== Serum metabolites in Bacteroides thetaiotaomicron mono-colonized versus germ-free mice ==

Adult male germ-free Swiss Webster mice were either left germ-free or colonized with Bacteroides thetaiotaomicron alone for four weeks, and their serum was compared. B. thetaiotaomicron carries tryptophanase, which cleaves dietary tryptophan to indole. The host liver then oxidizes and sulfates indole to indoxyl sulfate. Metabolites were measured by reversed-phase LC-MS in negative ion mode against authentic standards.

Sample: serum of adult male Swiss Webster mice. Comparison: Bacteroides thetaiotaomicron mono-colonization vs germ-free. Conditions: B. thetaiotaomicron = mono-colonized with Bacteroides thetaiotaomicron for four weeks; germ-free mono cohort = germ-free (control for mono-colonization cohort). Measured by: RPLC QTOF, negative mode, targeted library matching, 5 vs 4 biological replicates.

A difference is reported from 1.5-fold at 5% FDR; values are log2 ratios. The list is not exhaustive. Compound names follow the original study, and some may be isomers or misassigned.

Of 49 compounds tested, 1 was higher and none lower in “B. thetaiotaomicron” than in “germ-free mono cohort”.

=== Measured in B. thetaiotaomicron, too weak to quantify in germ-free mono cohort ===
- Indoxyl sulfate [5/5 replicates]

Indoxyl sulfate was detected only in colonized mice, consistent with its dependence on bacterial indole production.